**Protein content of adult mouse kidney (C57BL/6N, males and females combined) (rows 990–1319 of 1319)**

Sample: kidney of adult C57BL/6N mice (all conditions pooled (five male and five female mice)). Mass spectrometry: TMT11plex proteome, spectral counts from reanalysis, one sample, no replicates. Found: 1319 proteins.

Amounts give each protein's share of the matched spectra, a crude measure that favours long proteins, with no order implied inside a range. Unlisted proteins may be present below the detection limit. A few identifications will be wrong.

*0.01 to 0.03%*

| gene name | accession |
| --- | --- |
| Aacs | Q9D2R0 |
| Abcc2 | Q8VI47 |
| Acaa1a | Q921H8 |
| Acad12 | D3Z7X0 |
| Acot7 | Q91V12 |
| Acta1 | P68134 |
| Add1 | Q9QYC0 |
| Adrm1 | Q9JKV1 |
| Afdn | Q9QZQ1 |
| Afg3l2 | Q8JZQ2 |
| Ap2s1 | P62743 |
| Apoo | Q9DCZ4 |
| Apool | Q78IK4 |
| Aprt | P08030 |
| Aqp1 | Q02013 |
| Arf4 | P61750 |
| Arf5 | P84084 |
| Arf6 | P62331 |
| Arhgap1 | Q5FWK3 |
| Arhgdib | Q61599 |
| Arpc5 | Q9CPW4 |
| Arrb1 | Q8BWG8 |
| Arsb | P50429 |
| Aspdh | Q9DCQ2 |
| Asph | Q8BSY0 |
| Atl3 | Q91YH5 |
| Atp5f1e | P56382 |
| Atp5mj | P56379 |
| Atp6v0c | P63082 |
| Bckdk | O55028 |
| Bsnd | Q8VIM4 |
| Bzw1 | Q9CQC6 |
| Cab39 | Q06138 |
| Capg | P24452 |
| Caprin1 | Q60865 |
| Capza2 | P47754 |
| Cavin1 | O54724 |
| Ccs | Q9WU84 |
| Cd2ap | Q9JLQ0 |
| Cd9 | P40240 |
| Cfl2 | P45591 |
| Chchd6 | Q91VN4 |
| Cisd3 | B1AR13 |
| Clic5 | Q8BXK9 |
| Clpp | O88696 |
| Clpx | Q9JHS4 |
| Clta | O08585 |
| Cltrn | Q9ESG4 |
| Cnbp | P53996 |
| Cnn2 | Q08093 |
| Cnpy2 | Q9QXT0 |
| Commd4 | Q9CQ02 |
| Commd9 | Q8K2Q0 |
| Copb2 | O55029 |
| Cops2 | P61202 |
| Coq7 | P97478 |
| Coq8a | Q60936 |
| Coro1b | Q9WUM3 |
| Cox6a1 | P43024 |
| Cox7a2 | P48771 |
| Cpne1 | Q8C166 |
| Cpq | Q9WVJ3 |
| Crybb3 | Q9JJU9 |
| Crygb | P04344 |
| Cse1l | Q9ERK4 |
| Cstb | Q62426 |
| Ctsz | Q9WUU7 |
| Cyb5b | Q9CQX2 |
| Cyp2a5 | P20852 |
| Cyp2e1 | Q05421 |
| Cyp51a1 | Q8K0C4 |
| Dazap1 | Q9JII5 |
| Dcps | Q9DAR7 |
| Dctn1 | O08788 |
| Ddah2 | Q99LD8 |
| Ddc | O88533 |
| Decr2 | Q9WV68 |
| Dnaja2 | Q9QYJ0 |
| Dnajc12 | Q9R022 |
| Dpp3 | Q99KK7 |
| Dynll1 | P63168 |
| Eci2 | Q9WUR2 |
| Eefsec | Q9JHW4 |
| Eif2s1 | Q6ZWX6 |
| Eif3b | Q8JZQ9 |
| Eif3c | Q8R1B4 |
| Eif3e | P60229 |
| Eif3f | Q9DCH4 |
| Eif3h | Q91WK2 |
| Eif3i | Q9QZD9 |
| Eif3m | Q99JX4 |
| Eif4e | P63073 |
| Eif5 | P59325 |
| Eif5b | Q05D44 |
| Elob | P62869 |
| Eml2 | Q7TNG5 |
| Endog | O08600 |
| Epb41l1 | Q9Z2H5 |
| Epb41l2 | O70318 |
| Epcam | Q99JW5 |
| Fam136a | Q9CR98 |
| Fam162a | Q9D6U8 |
| Farp1 | F8VPU2 |
| Farsa | Q8C0C7 |
| Farsb | Q9WUA2 |
| Fau | P62862 |
| Fbp2 | P70695 |
| Fdx1 | P46656 |
| Fga | E9PV24 |
| Fgg | Q8VCM7 |
| Fkbp1a | P26883 |
| Fkbp3 | Q62446 |
| Folr1 | P35846 |
| Fscn1 | Q61553 |
| Fuom | Q8R2K1 |
| Galk2 | Q68FH4 |
| Gart | Q64737 |
| Gcsh | Q91WK5 |
| Get3 | O54984 |
| Glg1 | Q61543 |
| Glod5 | Q9D8I3 |
| Glyctk | Q8QZY2 |
| Gnai3 | Q9DC51 |
| Gnas | Q6R0H7 |
| Gnpnat1 | Q9JK38 |
| Gosr2 | O35166 |
| Gphn | Q8BUV3 |
| Grn | P28798 |
| Grsf1 | Q8C5Q4 |
| H1-2 | P15864 |
| Hdhd3 | Q9CYW4 |
| Hexb | P20060 |
| Hnrnpa1 | P49312 |
| Hnrnph1 | O35737 |
| Hprt1 | P00493 |
| Hsd17b12 | O70503 |
| Idi1 | P58044 |
| Impa1 | O55023 |
| Impa2 | Q91UZ5 |
| Isoc2b | Q9DCC7 |
| Itga1 | Q3V3R4 |
| Itga3 | Q62470 |
| Itpr1 | P11881 |
| Khsrp | Q3U0V1 |
| Kif5b | Q61768 |
| Klk1 | P15947 |
| Kras | P32883 |
| Krt7 | Q9DCV7 |
| Krt8 | P11679 |
| Kyat1 | Q8BTY1 |
| Lamp1 | P11438 |
| Lasp1 | Q61792 |
| Lin7c | O88952 |
| Lipa | Q9Z0M5 |
| Lman1 | Q9D0F3 |
| Lman2 | Q9DBH5 |
| Lrba | Q9ESE1 |
| M6pr | P24668 |
| Macrod1 | Q922B1 |
| Map2k1 | P31938 |
| Mapre1 | Q61166 |
| Mapre2 | Q8R001 |
| Mat2b | Q99LB6 |
| Mavs | Q8VCF0 |
| Mindy1 | Q76LS9 |
| Mlycd | Q99J39 |
| Mpi | Q924M7 |
| Mpv17 | P19258 |
| Mpv17l | Q99MS3 |
| Mrpl38 | Q8K2M0 |
| Mrps22 | Q9CXW2 |
| Mtatp8 | P03930 |
| Mthfsl | L7N466 |
| Mybbp1a | Q7TPV4 |
| Mydgf | Q9CPT4 |
| Naca | P70670 |
| Nap1l4 | Q78ZA7 |
| Ndufa3 | Q9CQ91 |
| Ndufa7 | Q9Z1P6 |
| Ndufb11 | O09111 |
| Ndufb4 | Q9CQC7 |
| Ndufb5 | Q9CQH3 |
| Ndufb7 | Q9CR61 |
| Ndufs6 | P52503 |
| Nedd4 | P46935 |
| Nherf2 | Q9JHL1 |
| Nid1 | P10493 |
| Nif3l1 | Q9EQ80 |
| Nme3 | Q9WV85 |
| Nono | Q99K48 |
| Npc2 | Q9Z0J0 |
| Npepl1 | Q6NSR8 |
| Nt5c2 | Q3V1L4 |
| Nudt12 | Q9DCN1 |
| Nudt2 | P56380 |
| Nudt7 | Q99P30 |
| Pafah1b1 | P63005 |
| Pafah2 | Q8VDG7 |
| Pak2 | Q8CIN4 |
| Pcmt1 | P23506 |
| Pcyt1a | P49586 |
| Pdk2 | Q9JK42 |
| Pfdn6 | Q03958 |
| Pgm2 | Q7TSV4 |
| Phyh | O35386 |
| Plin3 | Q9DBG5 |
| Plvap | Q91VC4 |
| Plxnb2 | B2RXS4 |
| Pmpcb | Q9CXT8 |
| Ppic | P30412 |
| Ppid | Q9CR16 |
| Ppif | Q99KR7 |
| Ppme1 | Q8BVQ5 |
| Ppp6c | Q9CQR6 |
| Prep | Q9QUR6 |
| Psmc6 | P62334 |
| Psmd13 | Q9WVJ2 |
| Psmd14 | O35593 |
| Psmd5 | Q8BJY1 |
| Psmd8 | Q9CX56 |
| Ptma | P26350 |
| Ptpa | P58389 |
| Ptpn11 | P35235 |
| Ptrh2 | Q8R2Y8 |
| Pura | P42669 |
| Pycr3 | Q9DCC4 |
| Pyroxd2 | Q3U4I7 |
| Rab18 | P35293 |
| Rab5b | P61021 |
| Rab8a | P55258 |
| Rad23b | P54728 |
| Rala | P63321 |
| Rars1 | Q9D0I9 |
| Rars2 | Q3U186 |
| Rbbp7 | Q60973 |
| Ren1 | P06281 |
| Renbp | P82343 |
| Retsat | Q64FW2 |
| Rmdn1 | Q9DCV4 |
| Rnaset2b | C0HKG6 |
| Rpl13a | P19253 |
| Rpl21 | O09167 |
| Rpl34 | Q9D1R9 |
| Rpl35 | Q6ZWV7 |
| Rpl36a | P83882 |
| Rpl37 | Q9D823 |
| Rpl37a | P61514 |
| Rplp1 | P47955 |
| Rps20 | P60867 |
| Rps21 | Q9CQR2 |
| Rps26 | P62855 |
| Rps27a | P62983 |
| Rps28 | P62858 |
| Rras | P10833 |
| Rras2 | P62071 |
| Rtcb | Q99LF4 |
| S100a10 | P08207 |
| Sar1a | P36536 |
| Scfd1 | Q8BRF7 |
| Scly | Q9JLI6 |
| Scrn3 | Q3TMH2 |
| Sdhd | Q9CXV1 |
| Sdr39u1 | Q5M8N4 |
| Sec23b | Q9D662 |
| Sec61a1 | P61620 |
| Septin9 | Q80UG5 |
| Serhl | Q9EPB5 |
| Serpina1b | P22599 |
| Serpinb1a | Q9D154 |
| Set | Q9EQU5 |
| Sh3bgrl3 | Q91VW3 |
| Skp1 | Q9WTX5 |
| Slc22a1 | O08966 |
| Slc22a19 | Q8VCA0 |
| Slc22a2 | O70577 |
| Slc22a8 | O88909 |
| Slc23a1 | Q9Z2J0 |
| Slc25a42 | Q8R0Y8 |
| Slc2a2 | P14246 |
| Slc34a1 | Q60825 |
| Slc47a1 | Q8K0H1 |
| Slc5a1 | Q8C3K6 |
| Slirp | Q9D8T7 |
| Snx1 | Q9WV80 |
| Snx12 | O70493 |
| Srp68 | Q8BMA6 |
| Ssbp1 | Q9CYR0 |
| Stoml2 | Q99JB2 |
| Stx7 | O70439 |
| Stxbp2 | Q64324 |
| Surf4 | Q64310 |
| Taco1 | Q8K0Z7 |
| Tbca | P48428 |
| Tecr | Q9CY27 |
| Thap4 | Q6P3Z3 |
| Them4 | Q3UUI3 |
| Timm10 | P62073 |
| Timm50 | Q9D880 |
| Timm8a1 | Q9WVA2 |
| Timm9 | Q9WV98 |
| Tmed7 | D3YZZ5 |
| Tmt1a3 | G3X9G9 |
| Tomm70 | Q9CZW5 |
| Tpd52 | Q62393 |
| Tpd52l2 | Q9CYZ2 |
| Tpp1 | O89023 |
| Trim28 | Q62318 |
| Tsfm | Q9CZR8 |
| Tspo | P50637 |
| Tuba1a | P68369 |
| Txndc5 | Q91W90 |
| Txnl1 | Q8CDN6 |
| Txnrd2 | Q9JLT4 |
| Uba3 | Q8C878 |
| Ube2l3 | P68037 |
| Ufc1 | Q9CR09 |
| Ugt1a2 | P70691 |
| Ugt2b37 | Q8VCN3 |
| Uqcr10 | Q8R1I1 |
| Urod | P70697 |
| Utrn | E9Q6R7 |
| Vars1 | Q9Z1Q9 |
| Vbp1 | P61759 |
| Vps4b | P46467 |
| Wars1 | P32921 |
| Xpo1 | Q6P5F9 |
| Yars1 | Q91WQ3 |
| Ywhab | Q9CQV8 |
| Ywhah | P68510 |
| Zmpste24 | Q80W54 |